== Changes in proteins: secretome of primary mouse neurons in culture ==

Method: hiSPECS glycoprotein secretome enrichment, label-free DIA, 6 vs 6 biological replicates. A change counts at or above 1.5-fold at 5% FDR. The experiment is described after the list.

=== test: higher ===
gene	protein_id	protein_name	fold	replicates_agreeing
Sez6l	Q6P1D5	Seizure 6-like protein	2.7x	6/6
Epha4	Q03137	Ephrin type-A receptor 4	2.5x	6/6
Bcan	Q61361	Brevican core protein	2.3x	6/6
Ldlr	P35951	Low-density lipoprotein receptor	2.2x	6/6
Mfge8	P21956	Lactadherin	2x	6/6
Ephb2	P54763	Ephrin type-B receptor 2	2x	6/6
Sez6	Q7TSK2	Seizure protein 6	2x	6/6
Ephb3	P54754	Ephrin type-B receptor 3	1.8x	6/6
Prss23	Q9D6X6	Serine protease 23	1.8x	6/6
Enpp2	Q9R1E6	Autotaxin	1.8x	6/6
St8sia2	O35696	Alpha-2,8-sialyltransferase 8B	1.8x	6/6
Neu1	O35657	Sialidase-1	1.8x	6/6
Clstn1	Q9EPL2	Calsyntenin-1	1.8x	6/6
Ptprz1	B9EKR1	Receptor-type tyrosine-protein phosphatase zeta	1.7x	6/6
Ncan	P55066	Neurocan core protein	1.7x	6/6
Ptprk	P35822	Receptor-type tyrosine-protein phosphatase kappa	1.7x	6/6
Fbln1	Q08879	Fibulin-1	1.6x	6/6
Nell2	Q61220	Protein kinase C-binding protein NELL2	1.6x	6/6
Clstn3	Q99JH7	Calsyntenin-3	1.6x	6/6
Nicol1	Q3UR78	NELL2-interacting cell ontogeny regulator 1	1.6x	6/6
Robo1	O89026	Roundabout homolog 1	1.5x	6/6
Qsox1	Q8BND5	Sulfhydryl oxidase 1	1.5x	6/6

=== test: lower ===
gene_name	protein_id	name	fold	replicates_agreeing
Sorl1	O88307	Sortilin-related receptor	15x	4/4
Enpp5	Q9EQG7	Ectonucleotide pyrophosphatase/phosphodiesterase family member 5	3.9x	5/5
Cadm4	Q8R464	Cell adhesion molecule 4	2.5x	6/6
Sema5b	Q60519	Semaphorin-5B	2.2x	6/6
Fabp5	Q05816	Fatty acid-binding protein 5	1.7x	6/6
Dnajb11	Q99KV1	DnaJ homolog subfamily B member 11	1.7x	6/6
Lamb2	Q61292	Laminin subunit beta-2	1.6x	5/5
Hexb	P20060	Beta-hexosaminidase subunit beta	1.5x	6/6
Megf11	Q80T91	Multiple epidermal growth factor-like domains protein 11	1.5x	6/6
Selenon	D3Z2R5	Selenoprotein N	1.5x	6/6

The two groups: iRhom1 knockout vs wild type. iRhom1 is a catalytically inactive rhomboid-family protein. Either iRhom1 or iRhom2 is needed for the maturation and activity of ADAM17, a sheddase that releases the ectodomains of many membrane proteins, and iRhom1 is the main form in brain. Newly made glycoproteins released by neurons from iRhom1-deficient and wild-type mice were labelled with an azide sugar, enriched from the medium and compared. Proteins whose shedding needs iRhom1 and ADAM17 should be reduced in the knockout medium.

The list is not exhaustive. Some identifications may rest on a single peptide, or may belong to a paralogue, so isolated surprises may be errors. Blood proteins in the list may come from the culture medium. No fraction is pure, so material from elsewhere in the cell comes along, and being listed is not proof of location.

The strongest loss is SorLA (Sorl1), whose ectodomain is released by ADAM17. Cadm4, Enpp5 and Sema5b are also reduced. Several proteins are higher in the knockout, including Sez6, Sez6l and ephrin receptors, possibly through shedding by other proteases.